== Pseudomonas putida paaH – 3-hydroxybutyryl-CoA dehydrogenase ==

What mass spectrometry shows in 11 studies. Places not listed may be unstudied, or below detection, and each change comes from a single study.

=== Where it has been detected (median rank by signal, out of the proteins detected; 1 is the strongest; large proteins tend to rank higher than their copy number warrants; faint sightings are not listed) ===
* cultured cells	#1200 of 2000 (9 studies, middle half 970 to 1300)

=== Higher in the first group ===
* isoprenol vs no isoprenol [Pseudomonas putida KT2440 strain HGL0640 cultured in M9 glucose medium]: 6.3× (n=3)
* acetate vs glucose as carbon source [Pseudomonas putida KT2440 wild-type strain cultures]: 4.7× (n=3)
* evolved strain LSM1 vs parental strain JE3692, both in high sugar mixture medium [cells of engineered Pseudomonas putida KT2440 strains]: 2× (n=4)
* 24 h vs 8 h in deepwell plates [Pseudomonas putida KT2440 engineered strain 2595]: 1.5× (n=3)
* 24 h vs 8 h in tubes [Pseudomonas putida KT2440 engineered strain 2595]: 1.6× (n=3)
* 48 h vs 8 h in tubes [Pseudomonas putida KT2440 engineered strain 2595]: 1.7× (n=3)

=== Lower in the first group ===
* isoprenol vs no isoprenol [Pseudomonas putida KT2440 strain HGL0638 cultured in M9 glucose medium]: 2.6× (n=3)
* 50 uM PQQ vs DMSO, start-phase culture [Pseudomonas putida KT2440 cells]: quantified only in DMSO start (n=4)
* acetate-evolved clone vs parental strain, both grown in 100 mM acetate [genome-reduced Pseudomonas putida KT2440 SEM1.4 cells grown on acetate minimal medium]: 3.9× (n=4)